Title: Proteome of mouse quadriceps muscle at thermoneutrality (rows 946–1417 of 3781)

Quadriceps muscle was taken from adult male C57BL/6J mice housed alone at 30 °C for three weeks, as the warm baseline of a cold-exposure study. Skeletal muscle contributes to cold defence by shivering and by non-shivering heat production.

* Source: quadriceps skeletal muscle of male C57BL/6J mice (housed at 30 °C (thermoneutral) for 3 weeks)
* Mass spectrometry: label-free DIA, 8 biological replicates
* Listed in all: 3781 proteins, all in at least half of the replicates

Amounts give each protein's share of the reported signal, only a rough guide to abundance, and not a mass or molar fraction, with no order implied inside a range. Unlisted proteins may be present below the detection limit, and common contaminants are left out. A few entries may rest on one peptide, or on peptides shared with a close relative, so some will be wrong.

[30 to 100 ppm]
gene name	protein id	description
Aars1	Q8BGQ7	Alanine--tRNA ligase, cytoplasmic
Acad9	Q8JZN5	Complex I assembly factor ACAD9, mitochondrial
Acadsb	Q9DBL1	Short/branched chain specific acyl-CoA dehydrogenase, mitochondrial
Actbl2	Q8BFZ3	Beta-actin-like protein 2
Actr1a	P61164	Alpha-centractin
Actr3	Q99JY9	Actin-related protein 3
Akr1a1	Q9JII6	Aldo-keto reductase family 1 member A1
Akr1b8	P45377	Aldose reductase-related protein 2
Aldh1a1	P24549	Aldehyde dehydrogenase 1A1
Anp32a	O35381	Acidic leucine-rich nuclear phosphoprotein 32 family member A
Aoc3	O70423	Amine oxidase [copper-containing] 3
Apeh	Q8R146	Acylamino-acid-releasing enzyme
Apmap	Q9D7N9	Adipocyte plasma membrane-associated protein
Apoc1	P34928	Apolipoprotein C-I
Armc3	A2AU72	Armadillo repeat-containing protein 3
Arpc5	Q9CPW4	Actin-related protein 2/3 complex subunit 5
Arpc5l	Q9D898	Actin-related protein 2/3 complex subunit 5-like protein
Art3	Q8R2G4	Ecto-ADP-ribosyltransferase 3
Atp1b3	P97370	Sodium/potassium-transporting ATPase subunit beta-3
Atp6v1a	P50516	V-type proton ATPase catalytic subunit A
Bag6	Q9Z1R2	Large proline-rich protein BAG6
Blvrb	Q923D2	Flavin reductase (NADPH)
Bola1	Q9D8S9	BolA-like protein 1
Bphl	Q8R164	Serine hydrolase BPHL
Bpnt2	Q80V26	Golgi-resident adenosine 3',5'-bisphosphate 3'-phosphatase
Btf3	Q64152	Transcription factor BTF3
Bzw2	Q91VK1	eIF5-mimic protein 1
Cand1	Q6ZQ38	Cullin-associated NEDD8-dissociated protein 1
Canx	P35564	Calnexin
Capg	P24452	Macrophage-capping protein
Cct4	P80315	T-complex protein 1 subunit delta
Cct5	P80316	T-complex protein 1 subunit epsilon
Cct6a	P80317	T-complex protein 1 subunit zeta
Cd9	P40240	CD9 antigen
Cdnf	Q8CC36	Cerebral dopamine neurotrophic factor
Cilp2	D3Z7H8	Cartilage intermediate layer protein 2
Clybl	Q8R4N0	Citramalyl-CoA lyase, mitochondrial
Cmpk1	Q9DBP5	UMP-CMP kinase
Cnpy2	Q9QXT0	Protein canopy homolog 2
Cnrip1	Q5M8N0	CB1 cannabinoid receptor-interacting protein 1
Col4a2	P08122	Collagen alpha-2(IV) chain
Comp/Thbs4	Q9R0G6	Cartilage oligomeric matrix protein
Comt	O88587	Catechol O-methyltransferase
Cops2	P61202	COP9 signalosome complex subunit 2
Cops3	O88543	COP9 signalosome complex subunit 3
Cops4	O88544	COP9 signalosome complex subunit 4
Coq5	Q9CXI0	2-methoxy-6-polyprenyl-1,4-benzoquinol methylase, mitochondrial
Coro6	Q920M5	Coronin-6
Cox6a1	P43024	Cytochrome c oxidase subunit 6A1, mitochondrial
Cp	Q61147	Ceruloplasmin
Cpa3	P15089	Mast cell carboxypeptidase A
Crbn	Q8C7D2	Protein cereblon
Crocc	Q8CJ40	Rootletin
Crot	Q9DC50	Peroxisomal carnitine O-octanoyltransferase
Cryz	P47199	Quinone oxidoreductase
Cul5	Q9D5V5	Cullin-5
Cyb5r1	Q9DB73	NADH-cytochrome b5 reductase 1
Cyb5r3	Q9DCN2	NADH-cytochrome b5 reductase 3
Cyrib	Q921M7	CYFIP-related Rac1 interactor B
Dad1	P61804	Dolichyl-diphosphooligosaccharide--protein glycosyltransferase subunit DAD1
Ddb1	Q3U1J4	DNA damage-binding protein 1
Ddost	O54734	Dolichyl-diphosphooligosaccharide--protein glycosyltransferase 48 kDa subunit
Ddx1	Q91VR5	ATP-dependent RNA helicase DDX1
Ddx6	P54823	Probable ATP-dependent RNA helicase DDX6
Dnaja3	Q99M87	DnaJ homolog subfamily A member 3, mitochondrial
Dpysl2	O08553	Dihydropyrimidinase-related protein 2
Dtna	Q9D2N4	Dystrobrevin alpha
Dysf	Q9ESD7	Dysferlin
Ech1	O35459	Delta(3,5)-Delta(2,4)-dienoyl-CoA isomerase, mitochondrial
Eci2	Q9WUR2	Enoyl-CoA delta isomerase 2
Ehbp1l1	Q99MS7	EH domain-binding protein 1-like protein 1
Ehd1	Q9WVK4	EH domain-containing protein 1
Ehd4	Q9EQP2	EH domain-containing protein 4
Eif1	P48024	Eukaryotic translation initiation factor 1
Eif2s3x/Eif2s3y	Q9Z0N1	Eukaryotic translation initiation factor 2 subunit 3, X-linked
Eif4b	Q8BGD9	Eukaryotic translation initiation factor 4B
Eif4g1	Q6NZJ6	Eukaryotic translation initiation factor 4 gamma 1
Eif6	O55135	Eukaryotic translation initiation factor 6
Emc1	Q8C7X2	ER membrane protein complex subunit 1
Emc7	Q9EP72	Endoplasmic reticulum membrane protein complex subunit 7
Ensa	P60840	Alpha-endosulfine
Epdr1	Q99M71	Mammalian ependymin-related protein 1
Ephx2	P34914	Bifunctional epoxide hydrolase 2
F13a1	Q8BH61	Coagulation factor XIII A chain
Fahd1	Q8R0F8	Oxaloacetate tautomerase FAHD1, mitochondrial
Fam210a	Q8BGY7	Protein FAM210A
Fitm2	P59266	Acyl-coenzyme A diphosphatase FITM2
Fkbp2	P45878	Peptidyl-prolyl cis-trans isomerase FKBP2
Fxr1	Q61584	RNA-binding protein FXR1
Gbe1	Q9D6Y9	1,4-alpha-glucan-branching enzyme
Gnb2	P62880	Guanine nucleotide-binding protein G(I)/G(S)/G(T) subunit beta-2
Gpx4	O70325	Phospholipid hydroperoxide glutathione peroxidase GPX4
Grb2	Q60631	Growth factor receptor-bound protein 2
Gspt1	Q8R050	Eukaryotic peptide chain release factor GTP-binding subunit ERF3A
Gsr	P47791	Glutathione reductase, mitochondrial
Gsto1	O09131	Glutathione S-transferase omega-1
Gstz1	Q9WVL0	Maleylacetoacetate isomerase
H1-5	P43276	Histone H1.5
H2ax/H2ac21/Hist2h2aa1/…	P27661	Histone H2AX
Hagh	Q99KB8	Hydroxyacylglutathione hydrolase, mitochondrial
Has1	Q61647	Hyaluronan synthase 1
Helq	Q2VPA6	Helicase POLQ-like
Hmgb3	O54879	High mobility group protein B3
Hmox2	O70252	Heme oxygenase 2
Hnrnpa1	P49312	Heterogeneous nuclear ribonucleoprotein A1
Hnrnpdl	Q9Z130	Heterogeneous nuclear ribonucleoprotein D-like
Hnrnph1/Hnrnph2	O35737	Heterogeneous nuclear ribonucleoprotein H
Homer1	Q9Z2Y3	Homer protein homolog 1
Hspa4l/Hspa4/Hsph1	P48722	Heat shock 70 kDa protein 4L
Hspb3	Q9QZ57	Heat shock protein beta-3
Iars2	Q8BIJ6	Isoleucine--tRNA ligase, mitochondrial
Iba57	Q8CAK1	Iron-sulfur cluster assembly factor IBA57, mitochondrial
Igfbp5	Q07079	Insulin-like growth factor-binding protein 5
Ipo5	Q8BKC5	Importin-5
Isoc1	Q91V64	Isochorismatase domain-containing protein 1
Isoc2a	P85094	Isochorismatase domain-containing protein 2A
Jpt1	P97825	Jupiter microtubule associated homolog 1
Kpnb1	P70168	Importin subunit beta-1
Lancl1	O89112	Glutathione S-transferase LANCL1
Lman1	Q9D0F3	Protein ERGIC-53
Lrpprc	Q6PB66	Leucine-rich PPR motif-containing protein, mitochondrial
Lrrc57	Q9D1G5	Leucine-rich repeat-containing protein 57
Lrrc59	Q922Q8	Leucine-rich repeat-containing protein 59
Lta4h	P24527	Leukotriene A-4 hydrolase
Lzic	Q8K3C3	Protein LZIC
Map2k4	P47809	Dual specificity mitogen-activated protein kinase kinase 4
Mapk1	P63085	Mitogen-activated protein kinase 1
Mapk14	P47811	Mitogen-activated protein kinase 14
Mapre1/Mapre3	Q61166	Microtubule-associated protein RP/EB family member 1
Mapre3	Q6PER3	Microtubule-associated protein RP/EB family member 3
Mapt	P10637	Microtubule-associated protein tau
Matr3	Q8K310	Matrin-3
Mavs	Q8VCF0	Mitochondrial antiviral-signaling protein
Mecr	Q9DCS3	Enoyl-[acyl-carrier-protein] reductase, mitochondrial
Mettl26	Q9DCS2	Methyltransferase-like 26
Mettl8	A2AUU0	tRNA N(3)-cytidine methyltransferase METTL8, mitochondrial
Mgst3	Q9CPU4	Glutathione S-transferase 3, mitochondrial
Mpc1	P63030	Mitochondrial pyruvate carrier 1
Msrb3	Q8BU85	Methionine-R-sulfoxide reductase B3, mitochondrial
Mt-Cyb	P00158	Cytochrome b
Mtap	Q9CQ65	S-methyl-5'-thioadenosine phosphorylase
Mtch1	Q791T5	Mitochondrial carrier homolog 1
Mtdh	Q80WJ7	Protein LYRIC
Mthfd1	Q922D8	C-1-tetrahydrofolate synthase, cytoplasmic
Mtnd1	P03888	NADH-ubiquinone oxidoreductase chain 1
Mtnd5	P03921	NADH-ubiquinone oxidoreductase chain 5
Myh10/Myh9	Q61879	Myosin-10
Myl10	Q62082	Myosin regulatory light chain 10
Mylk	Q6PDN3	Myosin light chain kinase, smooth muscle
Myom3	A2ABU4	Myomesin-3
N4bp1	Q6A037	NEDD4-binding protein 1
Naa15	Q80UM3	N-alpha-acetyltransferase 15, NatA auxiliary subunit
Naa50	Q6PGB6	N-alpha-acetyltransferase 50
Nap1l1	P28656	Nucleosome assembly protein 1-like 1
Naxd	Q9CZ42	ATP-dependent (S)-NAD(P)H-hydrate dehydratase
Ndrg1	Q62433	Protein NDRG1
Ndufa6	Q9CQZ5	NADH dehydrogenase [ubiquinone] 1 alpha subcomplex subunit 6
Nedd4	P46935	E3 ubiquitin-protein ligase NEDD4
Neu2	Q9JMH3	Sialidase-2
Nexn	Q7TPW1	Nexilin
Noa1	Q9JJG9	Nitric oxide-associated protein 1
Nrap	Q80XB4	Nebulin-related-anchoring protein
Nup155	Q99P88	Nuclear pore complex protein Nup155
Otub1	Q7TQI3	Ubiquitin thioesterase OTUB1
Pabpc1	P29341	Polyadenylate-binding protein 1
Pafah1b1	P63005	Platelet-activating factor acetylhydrolase IB subunit beta
Pank4	Q80YV4	4'-phosphopantetheine phosphatase
Pcyox1	Q9CQF9	Prenylcysteine oxidase 1
Pdcd6ip	Q9WU78	Programmed cell death 6-interacting protein
Pdia4	P08003	Protein disulfide-isomerase A4
Pfdn1	Q9CWM4	Prefoldin subunit 1
Pfdn2	O70591	Prefoldin subunit 2
Pgd	Q9DCD0	6-phosphogluconate dehydrogenase, decarboxylating
Pitpna	P53810	Phosphatidylinositol transfer protein alpha isoform
Plin1	Q8CGN5	Perilipin-1
Ppp1r14c	Q8R4S0	Protein phosphatase 1 regulatory subunit 14C
Ppp1r7	Q3UM45	Protein phosphatase 1 regulatory subunit 7
Ppp2ca	P63330	Serine/threonine-protein phosphatase 2A catalytic subunit alpha isoform
Prune1	Q8BIW1	Exopolyphosphatase PRUNE1
Prx	O55103	Periaxin
Psma2	P49722	Proteasome subunit alpha type-2
Psmb2	Q9R1P3	Proteasome subunit beta type-2
Psmb6	Q60692	Proteasome subunit beta type-6
Psmc2	P46471	26S proteasome regulatory subunit 7
Psmc4	P54775	26S proteasome regulatory subunit 6B
Psmd1	Q3TXS7	26S proteasome non-ATPase regulatory subunit 1
Psmd12	Q9D8W5	26S proteasome non-ATPase regulatory subunit 12
Psmd4	O35226	26S proteasome non-ATPase regulatory subunit 4
Psmd6	Q99JI4	26S proteasome non-ATPase regulatory subunit 6
Psmd7	P26516	26S proteasome non-ATPase regulatory subunit 7
Psmd9	Q9CR00	26S proteasome non-ATPase regulatory subunit 9
Psme1	P97371	Proteasome activator complex subunit 1
Ptpa	P58389	Serine/threonine-protein phosphatase 2A activator
Pura	P42669	Transcriptional activator protein Pur-alpha
Q91V76	Q91V76	Ester hydrolase C11orf54 homolog
Qars1	Q8BML9	Glutamine--tRNA ligase
QNG1	G3X8U3	Queuosine 5'-phosphate N-glycosylase/hydrolase
Rab14	Q91V41	Ras-related protein Rab-14
Rab15	Q8K386	Ras-related protein Rab-15
Rab5a	Q9CQD1	Ras-related protein Rab-5A
Rad23b	P54728	UV excision repair protein RAD23 homolog B
Rap1a/Rap1b	P62835	Ras-related protein Rap-1A
Rdh14	Q9ERI6	Retinol dehydrogenase 14
Rnf17	Q99MV7	RING finger protein 17
Rpl10	Q6ZWV3	Large ribosomal subunit protein uL16
Rpl15	Q9CZM2	Large ribosomal subunit protein eL15
Rpl18a	P62717	Large ribosomal subunit protein eL20
Rpl24	Q8BP67	Large ribosomal subunit protein eL24
Rpl27	P61358	Large ribosomal subunit protein eL27
Rpl35	Q6ZWV7	Large ribosomal subunit protein uL29
Rpl35a	O55142	Large ribosomal subunit protein eL33
Rpl5	P47962	Large ribosomal subunit protein uL18
Rpl8	P62918	Large ribosomal subunit protein uL2
Rps15a	P62245	Small ribosomal subunit protein uS8
Rps26	P62855	Small ribosomal subunit protein eS26
Rps5	P97461	Small ribosomal subunit protein uS7
Rps7	P62082	Small ribosomal subunit protein eS7
Rtn4ip1	Q924D0	NAD(P)H oxidoreductase RTN4IP1, mitochondrial
RTRAF	Q9CQE8	RNA transcription, translation and transport factor protein
Ryr2	E9Q401	Ryanodine receptor 2
S100a13	P97352	Protein S100-A13
Sacm1l	Q9EP69	Phosphatidylinositol-3-phosphatase SAC1
Sbk2	P0C5K1	Serine/threonine-protein kinase SBK2
Scn4b	Q7M729	Sodium channel regulatory subunit beta-4
Scp2	P32020	Sterol carrier protein 2
Serpinb1a	Q9D154	Leukocyte elastase inhibitor A
Sfxn3	Q91V61	Sideroflexin-3
Sgcd	P82347	Delta-sarcoglycan
Sgta	Q8BJU0	Small glutamine-rich tetratricopeptide repeat-containing protein alpha
Sirt2	Q8VDQ8	NAD-dependent protein deacetylase sirtuin-2
Slc16a3	P57787	Monocarboxylate transporter 4
Slc27a1	Q60714	Long-chain fatty acid transport protein 1
Slc44a2	Q8BY89	Choline transporter-like protein 2
Slc4a1	P04919	Band 3 anion transport protein
Slirp	Q9D8T7	SRA stem-loop-interacting RNA-binding protein, mitochondrial
Slmap	Q3URD3	Sarcolemmal membrane-associated protein
Sncg	Q9Z0F7	Gamma-synuclein
Sptb	P15508	Spectrin beta chain, erythrocytic
Ssr4	Q62186	Translocon-associated protein subunit delta
Sub1	P11031	Activated RNA polymerase II transcriptional coactivator p15
Suclg2	Q9Z2I8	Succinate--CoA ligase [GDP-forming] subunit beta, mitochondrial
Sugt1	Q9CX34	Protein SGT1 homolog
Suox	Q8R086	Sulfite oxidase, mitochondrial
Syncrip	Q7TMK9	Heterogeneous nuclear ribonucleoprotein Q
Sypl1	O09117	Synaptophysin-like protein 1
Taco1	Q8K0Z7	Translational activator of cytochrome c oxidase 1
Thbs4	Q9Z1T2	Thrombospondin-4
Tigar	Q8BZA9	Fructose-2,6-bisphosphatase TIGAR
Tln1	P26039	Talin-1
Tmed10	Q9D1D4	Transmembrane emp24 domain-containing protein 10
Tmed5	Q9CXE7	Transmembrane emp24 domain-containing protein 5
Tmem182	B2RVY9	Transmembrane protein 182
Tmpo	Q61029	Lamina-associated polypeptide 2, isoforms beta/delta/epsilon/gamma
Tmx2	Q9D710	Thioredoxin-related transmembrane protein 2
Tnnc1	P19123	Troponin C, slow skeletal and cardiac muscles
Tomm20	Q9DCC8	Mitochondrial import receptor subunit TOM20 homolog
Trim54	Q9ERP3	Tripartite motif-containing protein 54
Tubb4a	Q9D6F9	Tubulin beta-4A chain
Txlnb	Q8VBT1	Beta-taxilin
Ubac1	Q8VDI7	Ubiquitin-associated domain-containing protein 1
Ube2d3/Ube2d2	P61079	Ubiquitin-conjugating enzyme E2 D3
Ube3a	O08759	Ubiquitin-protein ligase E3A
Ubxn1	Q922Y1	UBX domain-containing protein 1
Ubxn2b	Q0KL01	UBX domain-containing protein 2B
Ufc1	Q9CR09	Ubiquitin-fold modifier-conjugating enzyme 1
Ufm1	P61961	Ubiquitin-fold modifier 1
Uggt1	Q6P5E4	UDP-glucose:glycoprotein glucosyltransferase 1
Uqcr11	Q9CPX8	Cytochrome b-c1 complex subunit 10
Usp24	B1AY13	Ubiquitin carboxyl-terminal hydrolase 24
Usp7	Q6A4J8	Ubiquitin carboxyl-terminal hydrolase 7
Vat1	Q62465	Synaptic vesicle membrane protein VAT-1 homolog
Vbp1	P61759	Prefoldin subunit 3
Vps35	Q9EQH3	Vacuolar protein sorting-associated protein 35
Vwa5a	Q99KC8	von Willebrand factor A domain-containing protein 5A
Wars1	P32921	Tryptophan--tRNA ligase, cytoplasmic
Wfs1	P56695	Wolframin
Xirp1	O70373	Xin actin-binding repeat-containing protein 1
Yars1	Q91WQ3	Tyrosine--tRNA ligase, cytoplasmic
Ywhah	P68510	14-3-3 protein eta

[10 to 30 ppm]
gene name	protein id	name
Abcf2	Q99LE6	ATP-binding cassette sub-family F member 2
Abhd11	Q8K4F5	sn-1-specific diacylglycerol lipase ABHD11
Acot9	Q9R0X4	Acyl-coenzyme A thioesterase 9, mitochondrial
Acox1	Q9R0H0	Peroxisomal acyl-coenzyme A oxidase 1
Acsl3	Q9CZW4	Fatty acid CoA ligase Acsl3
Add1	Q9QYC0	Alpha-adducin
Adhfe1	Q8R0N6	Hydroxyacid-oxoacid transhydrogenase, mitochondrial
Adprhl1	Q8BGK2	Inactive ADP-ribosyltransferase ARH2
Anp32e	P97822	Acidic leucine-rich nuclear phosphoprotein 32 family member E
Anxa4	P97429	Annexin A4
Arf4/Arf5/Arf2	P61750	ADP-ribosylation factor 4
Arfgap2	Q99K28	ADP-ribosylation factor GTPase-activating protein 2
As3mt	Q91WU5	Arsenite methyltransferase
Atp5if1	O35143	ATPase inhibitor, mitochondrial
Bcap31	Q61335	B-cell receptor-associated protein 31
Bckdhb	Q6P3A8	2-oxoisovalerate dehydrogenase subunit beta, mitochondrial
Blvra	Q9CY64	Biliverdin reductase A
Ca1	P13634	Carbonic anhydrase 1
Cab39	Q06138	Calcium-binding protein 39
Cacng6	Q8VHW3	Voltage-dependent calcium channel gamma-6 subunit
Camk2d	Q6PHZ2	Calcium/calmodulin-dependent protein kinase type II subunit delta
Cat	P24270	Catalase
Cav3	P51637	Caveolin-3
Ccdc134	Q8C7V8	Coiled-coil domain-containing protein 134
Cct2	P80314	T-complex protein 1 subunit beta
Cct7	P80313	T-complex protein 1 subunit eta
Cd99	Q8VCN6	CD99 antigen
Cep68	Q8C0D9	Centrosomal protein of 68 kDa
Cfh	P06909	Complement factor H
Cit	P49025	Citron Rho-interacting kinase
Clic5	Q8BXK9	Chloride intracellular channel protein 5
Cltb	Q6IRU5	Clathrin light chain B
Coa7	Q921H9	Cytochrome c oxidase assembly factor 7
Col5a2	Q3U962	Collagen alpha-2(V) chain
Coq6	Q8R1S0	Ubiquinone biosynthesis monooxygenase COQ6, mitochondrial
Coq7	P97478	NADPH-dependent 3-demethoxyubiquinone 3-hydroxylase, mitochondrial
Cpped1	Q8BFS6	Serine/threonine-protein phosphatase CPPED1
Crip2	Q9DCT8	Cysteine-rich protein 2
Cuta	Q9CQ89	Protein CutA
Ddah2	Q99LD8	Putative hydrolase DDAH2
Ddx39a	Q8VDW0	ATP-dependent RNA helicase DDX39A
Dglucy	Q8BH86	D-glutamate cyclase, mitochondrial
Dhrs4	Q99LB2	Dehydrogenase/reductase SDR family member 4
Dnaja4	Q9JMC3	DnaJ homolog subfamily A member 4
Dnajb5	O89114	DnaJ homolog subfamily B member 5
Dnpep	Q9Z2W0	Aspartyl aminopeptidase
Dpep1	P31428	Dipeptidase 1
Dpysl3	Q62188	Dihydropyrimidinase-related protein 3
Ehd3/Ehd1	Q9QXY6	EH domain-containing protein 3
Eif2s3y	Q9Z0N2	Eukaryotic translation initiation factor 2 subunit 3, Y-linked
Eif3b	Q8JZQ9	Eukaryotic translation initiation factor 3 subunit B
Eif4a1	P60843	Eukaryotic initiation factor 4A-I
Eif4e	P63073	Eukaryotic translation initiation factor 4E
Eml2	Q7TNG5	Echinoderm microtubule-associated protein-like 2
Epb41l3	Q9WV92	Band 4.1-like protein 3
Epm2a	Q9WUA5	Laforin
Fam162a	Q9D6U8	Protein FAM162A
Fau	P62862	Ubiquitin-like FUBI-ribosomal protein eS30 fusion protein
Fermt2	Q8CIB5	Fermitin family homolog 2
Fetub	Q9QXC1	Fetuin-B
Fn1	P11276	Fibronectin
Fus	P56959	RNA-binding protein FUS
Fxn	O35943	Frataxin, mitochondrial
Gapdhs	Q64467	Glyceraldehyde-3-phosphate dehydrogenase, testis-specific
Gfm1	Q8K0D5	Elongation factor G, mitochondrial
Gna13	P27601	Guanine nucleotide-binding protein subunit alpha-13
Gnas	P63094	Guanine nucleotide-binding protein G(s) subunit alpha isoforms short
Gnb1/Gnb2	P62874	Guanine nucleotide-binding protein G(I)/G(S)/G(T) subunit beta-1
Gpc1	Q9QZF2	Glypican-1
Gpd1l	Q3ULJ0	Glycerol-3-phosphate dehydrogenase 1-like protein
Gphn	Q8BUV3	Gephyrin
Gpt2	Q8BGT5	Alanine aminotransferase 2
Gstm3	P19639	Glutathione S-transferase Mu 3
H6pd	Q8CFX1	GDH/6PGL endoplasmic bifunctional protein
Hmgb2/Hmgb1	P30681	High mobility group protein B2
Hmgcl	P38060	Hydroxymethylglutaryl-CoA lyase, mitochondrial
Hnrnpc	Q9Z204	Heterogeneous nuclear ribonucleoproteins C1/C2
Hsd17b4	P51660	Peroxisomal multifunctional enzyme type 2
Iars1	Q8BU30	Isoleucine--tRNA ligase, cytoplasmic
Ilk	O55222	Scaffold protein ILK
Iqgap1	Q9JKF1	Ras GTPase-activating-like protein IQGAP1
Isca2	Q9DCB8	Iron-sulfur cluster assembly 2 homolog, mitochondrial
Itga7	Q61738	Integrin alpha-7
Kars1	Q99MN1	Lysine--tRNA ligase
Kcnj11	Q61743	ATP-sensitive inward rectifier potassium channel 11
Kif19	Q99PT9	Kinesin-like protein KIF19
Kpna1	Q60960	Importin subunit alpha-5
Lcp1/Pls3	Q61233	Plastin-2
Lmnb2	P21619	Lamin-B2
Lnpk	Q7TQ95	Endoplasmic reticulum junction formation protein lunapark
Lrpap1	P55302	Alpha-2-macroglobulin receptor-associated protein
Lypla2	Q9WTL7	Acyl-protein thioesterase 2
Mat2a	Q3THS6	S-adenosylmethionine synthase isoform type-2
Mccc2	Q3ULD5	Methylcrotonoyl-CoA carboxylase beta chain, mitochondrial
Mcts1	Q9DB27	Malignant T-cell-amplified sequence 1
Me3	Q8BMF3	NADP-dependent malic enzyme, mitochondrial
Metap1	Q8BP48	Methionine aminopeptidase 1
Metap2	O08663	Methionine aminopeptidase 2
Mlf1	Q9QWV4	Myeloid leukemia factor 1
Mmut	P16332	Methylmalonyl-CoA mutase, mitochondrial
Mrc1	Q61830	Macrophage mannose receptor 1
Mri1	Q9CQT1	Methylthioribose-1-phosphate isomerase
Mrps9	Q9D7N3	Small ribosomal subunit protein uS9m
Msi2	Q920Q6	RNA-binding protein Musashi homolog 2
Msrb2	Q78J03	Methionine-R-sulfoxide reductase B2, mitochondrial
Mtif2	Q91YJ5	Translation initiation factor IF-2, mitochondrial
Mtres1	Q9CQF4	Mitochondrial transcription rescue factor 1
Mup17/Mup1/Mup2	B5X0G2	Major urinary protein 17
Mvp	Q9EQK5	Major vault protein
Myof/Dysf	Q69ZN7	Myoferlin
Myorg	Q69ZQ1	Myogenesis-regulating glycosidase
Nae1	Q8VBW6	NEDD8-activating enzyme E1 regulatory subunit
Nceh1	Q8BLF1	Neutral cholesterol ester hydrolase 1
Nckipsd	Q9ESJ4	NCK-interacting protein with SH3 domain
Nmnat1	Q9EPA7	Nicotinamide/nicotinic acid mononucleotide adenylyltransferase 1
Nploc4	P60670	Nuclear protein localization protein 4 homolog
Nsf	P46460	Vesicle-fusing ATPase
Ociad1	Q9CRD0	OCIA domain-containing protein 1
Opa1	P58281	Dynamin-like GTPase OPA1, mitochondrial
Pa2g4	P50580	Proliferation-associated protein 2G4
Pafah1b2	Q61206	Platelet-activating factor acetylhydrolase IB subunit alpha2
Pdpr	Q7TSQ8	Pyruvate dehydrogenase phosphatase regulatory subunit, mitochondrial
Pfdn6	Q03958	Prefoldin subunit 6
Pfkfb1	P70266	6-phosphofructo-2-kinase/fructose-2,6-bisphosphatase 1
Pgrmc1	O55022	Membrane-associated progesterone receptor component 1
Pgrmc2	Q80UU9	Membrane-associated progesterone receptor component 2
Pkia	P63248	cAMP-dependent protein kinase inhibitor alpha
Pla2g7	Q60963	Platelet-activating factor acetylhydrolase
Pmm2	Q9Z2M7	Phosphomannomutase 2
Postn	Q62009	Periostin
Ppa2	Q91VM9	Inorganic pyrophosphatase 2, mitochondrial
Ppic	P30412	Peptidyl-prolyl cis-trans isomerase C
Ppif	Q99KR7	Peptidyl-prolyl cis-trans isomerase F, mitochondrial
Ppm1a	P49443	Protein phosphatase 1A
Ppm1b	P36993	Protein phosphatase 1B
Ppp1r2	Q9DCL8	Protein phosphatase inhibitor 2
Prkag3	Q8BGM7	5'-AMP-activated protein kinase subunit gamma-3
Psmb3	Q9R1P1	Proteasome subunit beta type-3
Psmd13	Q9WVJ2	26S proteasome non-ATPase regulatory subunit 13
Psmd3	P14685	26S proteasome non-ATPase regulatory subunit 3
Psmd5	Q8BJY1	26S proteasome non-ATPase regulatory subunit 5
Ptgr2	Q8VDQ1	Prostaglandin reductase 2
Ptgr3	Q8BGC4	Prostaglandin reductase-3
Ptrhd1	D3Z4S3	Putative peptidyl-tRNA hydrolase PTRHD1
Rab18	P35293	Ras-related protein Rab-18
Rab1a/Rab1b	P62821	Ras-related protein Rab-1A
Rab5c/Rab5b/Rab5a	P35278	Ras-related protein Rab-5C
Rbbp9	O88851	Serine hydrolase RBBP9
Rhob/Rhoc/Rhoa	P62746	Rho-related GTP-binding protein RhoB
Rida	P52760	2-iminobutanoate/2-iminopropanoate deaminase
Rpl13a	P19253	Large ribosomal subunit protein uL13
Rpl21	O09167	Large ribosomal subunit protein eL21
Rpl28	P41105	Large ribosomal subunit protein eL28
Rpl38	Q9JJI8	Large ribosomal subunit protein eL38
Rps15	P62843	Small ribosomal subunit protein uS19
RtcA	Q9D7H3	RNA 3'-terminal phosphate cyclase
S100a1	P56565	Protein S100-A1
S100a9	P31725	Protein S100-A9
Samhd1	Q60710	Deoxynucleoside triphosphate triphosphohydrolase SAMHD1
Sc5d	O88822	Lathosterol oxidase
Scrn2	Q8VCA8	Secernin-2
Sec31a	Q3UPL0	Protein transport protein Sec31A
Serpina3m	Q03734	Serine protease inhibitor A3M
Sfpq	Q8VIJ6	Splicing factor, proline- and glutamine-rich
Slc25a25	A2ASZ8	Mitochondrial adenyl nucleotide antiporter SLC25A25
Smox	Q99K82	Spermine oxidase
Snx3	O70492	Sorting nexin-3
Sparc	P07214	SPARC
Spta1/Sptan1	P08032	Spectrin alpha chain, erythrocytic 1
Sptbn1	Q62261	Spectrin beta chain, non-erythrocytic 1
Sqor	Q9R112	Sulfide:quinone oxidoreductase, mitochondrial
Srprb	P47758	Signal recognition particle receptor subunit beta
Srsf3/Srsf7	P84104	Serine/arginine-rich splicing factor 3
Stat5b	P42232	Signal transducer and activator of transcription 5B
Strap	Q9Z1Z2	Serine-threonine kinase receptor-associated protein
Sun2	Q8BJS4	SUN domain-containing protein 2
Surf4	Q64310	Surfeit locus protein 4
Synj2bp	Q9D6K5	Synaptojanin-2-binding protein
Tars1	Q9D0R2	Threonine--tRNA ligase 1, cytoplasmic
Tgfbi	P82198	Transforming growth factor-beta-induced protein ig-h3
Timm44	O35857	Mitochondrial import inner membrane translocase subunit TIM44
Tln2	Q71LX4	Talin-2
Tmem11	Q8BK08	Transmembrane protein 11, mitochondrial
Tmem65	Q4VAE3	Transmembrane protein 65
Tpp2	Q64514	Tripeptidyl-peptidase 2
Trip10	Q8CJ53	Cdc42-interacting protein 4
Trmt112	Q9DCG9	Multifunctional methyltransferase subunit TRM112-like protein
Tubb2a/Tubb2b	Q7TMM9	Tubulin beta-2A chain
Ubqln1	Q8R317	Ubiquilin-1
Ufd1	P70362	Ubiquitin recognition factor in ER-associated degradation protein 1
Uso1	Q9Z1Z0	General vesicular transport factor p115
Usp15	Q8R5H1	Ubiquitin carboxyl-terminal hydrolase 15
Ywhab	Q9CQV8	14-3-3 protein beta/alpha